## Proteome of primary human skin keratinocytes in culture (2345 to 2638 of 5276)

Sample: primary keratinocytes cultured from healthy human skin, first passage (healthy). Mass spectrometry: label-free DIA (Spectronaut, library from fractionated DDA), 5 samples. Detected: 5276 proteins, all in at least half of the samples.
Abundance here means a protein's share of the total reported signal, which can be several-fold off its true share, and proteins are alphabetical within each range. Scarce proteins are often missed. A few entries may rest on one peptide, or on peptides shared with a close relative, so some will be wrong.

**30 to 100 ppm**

| gene | accession |
| --- | --- |
| AARS2 | Q5JTZ9 |
| ACO1 | P21399 |
| ACSL1 | P33121 |
| ACTR10 | Q9NZ32 |
| ACY1 | Q03154 |
| ADAM15 | Q13444 |
| ADAM9 | Q13443 |
| ADSL | P30566 |
| AGFG1 | P52594 |
| AHCYL1 | O43865 |
| ALDH1L2 | Q3SY69 |
| ALG9 | Q9H6U8 |
| AOX1 | Q06278 |
| AP1G1 | O43747 |
| AP1G2 | O75843 |
| AP1M2 | Q9Y6Q5 |
| AP3S1 | Q92572 |
| ARFIP1 | P53367 |
| ARGLU1 | Q9NWB6 |
| ARHGDIB | P52566 |
| ARHGEF7 | Q14155 |
| ARL1 | P40616 |
| ARL3 | P36405 |
| ARL6IP6 | Q8N6S5 |
| ARSA | P15289 |
| ASPH | Q12797 |
| ATG7 | O95352 |
| ATP13A1 | Q9HD20 |
| ATP6V0D2 | Q8N8Y2 |
| AUP1 | Q9Y679 |
| BAZ1A | Q9NRL2 |
| BCCIP | Q9P287 |
| BCL2L2 | Q92843 |
| BCS1L | Q9Y276 |
| BICD2 | Q8TD16 |
| BLM | P54132 |
| BLOC1S2 | Q6QNY1 |
| BLVRB | P30043 |
| C11orf68 | Q9H3H3 |
| C12orf57 | Q99622 |
| CAMK2D | Q13557 |
| CASP3 | P42574 |
| CBX5 | P45973 |
| CCDC22 | O60826 |
| CCDC47 | Q96A33 |
| CD2BP2 | O95400 |
| CDK1 | P06493 |
| CDK11B | P21127 |
| CDS2 | O95674 |
| CES2 | O00748 |
| CFDP1 | Q9UEE9 |
| CHMP2B | Q9UQN3 |
| CIB1 | Q99828 |
| CKAP5 | Q14008 |
| CLUH | O75153 |
| CMBL | Q96DG6 |
| CNN3 | Q15417 |
| CNOT2 | Q9NZN8 |
| COG5 | Q9UP83 |
| COG8 | Q96MW5 |
| COPS2 | P61201 |
| CORO2A | Q92828 |
| CRTAP | O75718 |
| CSNK2A2 | P19784 |
| CUL1 | Q13616 |
| CUL5 | Q93034 |
| CWH43 | Q9H720 |
| DCPS | Q96C86 |
| DDX39A | O00148 |
| DDX54 | Q8TDD1 |
| DLG1 | Q12959 |
| DLGAP4 | Q9Y2H0 |
| DNAJC7 | Q99615 |
| DOCK9 | Q9BZ29 |
| DOHH | Q9BU89 |
| DPYSL3 | Q14195 |
| DSC3 | Q14574 |
| DTYMK | P23919 |
| DYNLT3 | P51808 |
| ECM1 | Q16610 |
| EEF1E1 | O43324 |
| EIF2B3 | Q9NR50 |
| ELP3 | Q9H9T3 |
| EMC10 | Q5UCC4 |
| EPHX1 | P07099 |
| EXOSC7 | Q15024 |
| EXOSC8 | Q96B26 |
| FAH | P16930 |
| FAM120A | Q9NZB2 |
| FAM53C | Q9NYF3 |
| FARS2 | O95363 |
| FBXO2 | Q9UK22 |
| FDXR | P22570 |
| FRG1 | Q14331 |
| GADD45GIP1 | Q8TAE8 |
| GAN | Q9H2C0 |
| GATAD2B | Q8WXI9 |
| GCDH | Q92947 |
| GET4 | Q7L5D6 |
| GFPT2 | O94808 |
| GIGYF2 | Q6Y7W6 |
| GJB3 | O75712 |
| GNA13 | Q14344 |
| GNAS | P63092 |
| GNB4 | Q9HAV0 |
| GNG5 | P63218 |
| GOLGA2 | Q08379 |
| HACL1 | Q9UJ83 |
| HCFC1 | P51610 |
| HDHD5 | Q9BXW7 |
| HEATR3 | Q7Z4Q2 |
| HERC4 | Q5GLZ8 |
| HNRNPLL | Q8WVV9 |
| IL1RAP | Q9NPH3 |
| ILK | Q13418 |
| IMP3 | Q9NV31 |
| ITPRID2 | P28290 |
| IVL | P07476 |
| KGD4 | P82909 |
| KLC2 | Q9H0B6 |
| KRTCAP2 | Q8N6L1 |
| KYAT3 | Q6YP21 |
| LAMB1 | P07942 |
| LAS1L | Q9Y4W2 |
| LEMD3 | Q9Y2U8 |
| LGALS3BP | Q08380 |
| LIMS1 | P48059 |
| LIPA | P38571 |
| LMAN2L | Q9H0V9 |
| LPP | Q93052 |
| LRRC8A | Q8IWT6 |
| LYAR | Q9NX58 |
| MACROD1 | Q9BQ69 |
| MCCC2 | Q9HCC0 |
| MCTS1 | Q9ULC4 |
| MCU | Q8NE86 |
| MICALL1 | Q8N3F8 |
| MIEN1 | Q9BRT3 |
| MIPEP | Q99797 |
| MLH3 | Q9UHC1 |
| MMAB | Q96EY8 |
| MPRIP | Q6WCQ1 |
| MRE11 | P49959 |
| MRPL16 | Q9NX20 |
| MRPL28 | Q13084 |
| MRPL44 | Q9H9J2 |
| MRPL55 | Q7Z7F7 |
| MRPS12 | O15235 |
| MRPS14 | O60783 |
| MRPS21 | P82921 |
| MRPS22 | P82650 |
| MRPS35 | P82673 |
| MRRF | Q96E11 |
| MYD88 | Q99836 |
| NDUFC2 | O95298 |
| NOP10 | Q9NPE3 |
| NOP9 | Q86U38 |
| NQO1 | P15559 |
| NRBP1 | Q9UHY1 |
| NT5DC2 | Q9H857 |
| NUCB2 | P80303 |
| NUP153 | P49790 |
| NUP50 | Q9UKX7 |
| NUP88 | Q99567 |
| OPTN | Q96CV9 |
| OVCA2 | Q8WZ82 |
| PARVB | Q9HBI1 |
| PCBD1 | P61457 |
| PDIA5 | Q14554 |
| PDS5A | Q29RF7 |
| PDXK | O00764 |
| PEF1 | Q9UBV8 |
| PELP1 | Q8IZL8 |
| PGM2 | Q96G03 |
| PIGK | Q92643 |
| PLCB3 | Q01970 |
| PLCD1 | P51178 |
| PLOD1 | Q02809 |
| PLPBP | O94903 |
| PLSCR3 | Q9NRY6 |
| PLXNB2 | O15031 |
| PNPO | Q9NVS9 |
| POFUT1 | Q9H488 |
| POLDIP2 | Q9Y2S7 |
| POLE3 | Q9NRF9 |
| POLR1B | Q9H9Y6 |
| PPAT | Q06203 |
| PPCS | Q9HAB8 |
| PPIG | Q13427 |
| PPP1CC | P36873 |
| PPP2R5C | Q13362 |
| PPP2R5E | Q16537 |
| PPP6C | O00743 |
| PRIMPOL | Q96LW4 |
| PRKRA | O75569 |
| PRPF3 | O43395 |
| PSMB5 | P28074 |
| RAB3B | P20337 |
| RAB8A | P61006 |
| RABGGTA | Q92696 |
| RAD21 | O60216 |
| RAE1 | P78406 |
| RB1 | P06400 |
| RBPMS | Q93062 |
| RBX1 | P62877 |
| RC3H2 | Q9HBD1 |
| REEP3 | Q6NUK4 |
| RFC1 | P35251 |
| RHEB | Q15382 |
| RIN1 | Q13671 |
| ROMO1 | P60602 |
| RPA1 | P27694 |
| RPRD1B | Q9NQG5 |
| RPS6KA1 | Q15418 |
| RRP1 | P56182 |
| RRP7A | Q9Y3A4 |
| RRP9 | O43818 |
| RSL24D1 | Q9UHA3 |
| RTCA | O00442 |
| RTF1 | Q92541 |
| SAP30BP | Q9UHR5 |
| SARS2 | Q9NP81 |
| SART1 | O43290 |
| SCAF4 | O95104 |
| SCAMP1 | O15126 |
| SCAMP2 | O15127 |
| SCPEP1 | Q9HB40 |
| SCRIB | Q14160 |
| SCRN1 | Q12765 |
| SCYL1 | Q96KG9 |
| SEC16A | O15027 |
| SELENOF | O60613 |
| SF3A3 | Q12874 |
| SH2D3C | Q8N5H7 |
| SLC25A11 | Q02978 |
| SLC27A1 | Q6PCB7 |
| SLC35A4 | L0R6Q1 |
| SMARCC2 | Q8TAQ2 |
| SMTN | P53814 |
| SNX1 | Q13596 |
| SPAG9 | O60271 |
| SPR | P35270 |
| SPTLC2 | O15270 |
| STAM | Q92783 |
| STAMBP | O95630 |
| STK10 | O94804 |
| STRN3 | Q13033 |
| STXBP2 | Q15833 |
| SUDS3 | Q9H7L9 |
| SULT2B1 | O00204 |
| SUN1 | O94901 |
| SUN2 | Q9UH99 |
| SYNJ2BP-COX16 | A0A087WUM0 |
| TBCD | Q9BTW9 |
| TBRG4 | Q969Z0 |
| TFRC | P02786 |
| THOC1 | Q96FV9 |
| THUMPD1 | Q9NXG2 |
| TIMM44 | O43615 |
| TJP1 | G3V1L9 |
| TMED4 | Q7Z7H5 |
| TMEM179B | Q7Z7N9 |
| TMX4 | Q9H1E5 |
| TOM1L1 | O75674 |
| TRAPPC3 | O43617 |
| TRIP12 | Q14669 |
| TRPM4 | Q8TD43 |
| TSFM | P43897 |
| TSN | Q15631 |
| TUBGCP3 | Q96CW5 |
| UBE3A | Q05086 |
| UBE3C | Q15386 |
| UBLCP1 | Q8WVY7 |
| UBXN7 | O94888 |
| UCK2 | Q9BZX2 |
| USP14 | P54578 |
| USP9X | Q93008 |
| UTP18 | Q9Y5J1 |
| UTP4 | Q969X6 |
| VAMP7 | P51809 |
| VBP1 | P61758 |
| VPS28 | Q9UK41 |
| VPS45 | Q9NRW7 |
| VSNL1 | P62760 |
| WASF2 | Q9Y6W5 |
| WASL | O00401 |
| WBP11 | Q9Y2W2 |
| WDR12 | Q9GZL7 |
| XPO7 | Q9UIA9 |
| YES1 | P07947 |
| YIPF3 | Q9GZM5 |
| YIPF6 | Q96EC8 |
| ZDHHC5 | Q9C0B5 |
| ZNRD2 | O60232 |